## Sodium channel protein type 3 subunit alpha (Scn3a) in Mus musculus [A2ASI5]

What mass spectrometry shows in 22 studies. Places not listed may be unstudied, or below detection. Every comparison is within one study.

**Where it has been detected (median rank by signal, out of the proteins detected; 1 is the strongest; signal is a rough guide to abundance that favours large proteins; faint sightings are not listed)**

- nucleus accumbens [no. 1900 of 3400 (2 studies, 970 to 2900)]
- corpus callosum [no. 2300 of 4500 (1 study)]
- dentate gyrus [no. 2800 of 4700 (1 study)]
- striatum [no. 3800 of 7800 (3 studies, 1100 to 5600)]
- hippocampus [no. 3700 of 6900 (6 studies, 1600 to 5000)]
- cortical neurons [no. 4200 of 8600 (1 study)]
- brain [no. 5700 of 9400 (3 studies, 1600 to 5700)]
- hippocampal neurons [no. 5300 of 8000 (1 study)]

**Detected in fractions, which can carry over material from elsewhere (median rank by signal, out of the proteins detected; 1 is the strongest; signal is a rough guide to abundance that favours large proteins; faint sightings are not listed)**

- striatum, synaptosomes [no. 900 of 7800 (1 study)]
- hippocampus, synaptosomes [no. 720 of 5000 (1 study)]
- synaptosomes [no. 820 of 3000 (1 study)]

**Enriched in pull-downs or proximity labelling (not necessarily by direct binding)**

- Anxa1-Cre APEX2 pull-down vs Cre-negative control, Lrrk2 G2019S vehicle [streptavidin pull-downs of APEX2-biotinylated proteins from the striatum of adult mice with Anxa1-Cre-targeted dopamine axons]: quantified only in G2019S vehicle (n=3)

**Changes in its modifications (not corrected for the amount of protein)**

- S531 phosphorylation (A2ASI5): high KCl (56 mM, 5 min) vs low KCl (5.6 mM, 5 min) [cultured hippocampal neurons from mouse embryos (DIV21)]: 1.6-fold higher (n=4)
- S554+S558 phosphorylation (A2ASI5): TrkC D240A;D242A knock-in vs wild type [cortex of 4-6 week-old mice]: 1.3-fold higher (n=4)